dinG (3'-5' exonuclease DinG), Bacillus subtilis

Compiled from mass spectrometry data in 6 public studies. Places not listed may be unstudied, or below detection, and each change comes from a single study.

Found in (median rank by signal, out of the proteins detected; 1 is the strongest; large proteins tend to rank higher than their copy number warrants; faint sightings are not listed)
* spores — #830 of 1800 (1 study)
* cultured cells — #900 of 1700 (4 studies, 600 to 1000)
* pellicle biofilm — #1200 of 2500 (1 study)

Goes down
* 3% ethanol (60 min) vs untreated, in stressosome deletion strain, in Bacillus subtilis PY79 cells with clean deletion of rsbRA-rsbS and all other stressosome components: 1.5× (n=3)
* 3% ethanol (60 min) vs untreated, in rsbRA/rsbS stop-codon strain, in Bacillus subtilis PY79 cells with stop codons in rsbRA and rsbS and deletion of other stressosome components: 2.1× (n=3)
* 32 h vs 8 h of biofilm growth, in pellicle biofilm of Bacillus subtilis NCIB 3610: 1.8× (n=3)